Streptomyces coelicolor SCO5533, Lipid/polyisoprenoid-binding YceI-like domain-containing protein

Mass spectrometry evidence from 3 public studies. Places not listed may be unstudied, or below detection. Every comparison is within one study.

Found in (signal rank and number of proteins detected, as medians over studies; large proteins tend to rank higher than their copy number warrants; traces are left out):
• cultured cells | rank 250 of 2000 (3 studies, 200 to 900)

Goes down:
• strain 2H1I vs wild type — Streptomyces coelicolor colonies grown on SFM agar — 6.1x (n=3)
• strain 9H1A vs wild type — Streptomyces coelicolor colonies grown on SFM agar — 5.7x (n=3)